== Rattus norvegicus Coagulation factor XII (F12) [D3ZTE0] ==

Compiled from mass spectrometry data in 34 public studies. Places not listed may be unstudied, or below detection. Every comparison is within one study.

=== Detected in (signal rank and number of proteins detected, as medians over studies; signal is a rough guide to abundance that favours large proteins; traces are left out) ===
  cerebrospinal fluid — no. 110 of 730 (2 studies, 83 to 130)
  blood plasma — no. 80 of 230 (3 studies, 78 to 81)
  bronchoalveolar lavage fluid — no. 450 of 1100 (1 study)
  right atrium — no. 1300 of 5700 (1 study)
  left atrium — no. 1400 of 5600 (1 study)
  blood — no. 790 of 1400 (1 study)
  left ventricle — no. 1800 of 5400 (1 study)
  right ventricle — no. 1900 of 5300 (1 study)
  heart left ventricle — no. 1500 of 3400 (3 studies, 1500 to 2200)
  cochlea — no. 1300 of 2000 (1 study)
  heart — no. 2000 of 4300 (8 studies, middle half 1700 to 2600)
  lung — no. 2200 of 5100 (3 studies, 1700 to 2700)
  liver — no. 1900 of 3700 (7 studies, 1400 to 2700)
  neurointermediate lobe of pituitary — no. 4100 of 7400 (2 studies, 3900 to 4300)
  heart primordium — no. 4200 of 7200 (1 study)
  kidney — no. 4400 of 7300 (3 studies, 3200 to 5000)
  primitive heart tube — no. 4700 of 7100 (1 study)

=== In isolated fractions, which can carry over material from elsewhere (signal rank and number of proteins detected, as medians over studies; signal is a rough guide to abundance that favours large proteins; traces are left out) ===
  primary hepatocytes, culture medium — no. 200 of 720 (1 study)

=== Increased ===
  left ventricular myocardium of adult male Sprague-Dawley rats | 4 h after 13.5 min ischemia-reperfusion vs early time point, without preconditioning | 1.7× (n=8)
  lung tissue of rats | 3 h after oleic acid vs before treatment | 4.7× (n=3)
  lung tissue of rats | 6 h after oleic acid vs before treatment | 3.7× (n=3)
  lung tissue of rats | 24 h after oleic acid vs before treatment | 1.6× (n=3)
  T10 spinal cord tissue of adult female rats | spinal cord injury vs sham-operated control | 5.6× (n=3)
  spinal cord of adult Sprague-Dawley rats | cryoapplication spinal cord injury site vs intact (15 h) | 8.6× (n=2)

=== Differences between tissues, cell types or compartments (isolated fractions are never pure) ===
  femoral bone tissue of rats | defect callus with scaffold vs contralateral bone, non-diabetic rats, 21 days | 1.7× higher (n=4)
  femoral bone tissue of rats | defect callus with scaffold vs contralateral bone, diabetic rats, 21 days | 1.8× higher (n=4)
  heart tissue of rats | right atrium vs right ventricle | 1.7× higher (n=3)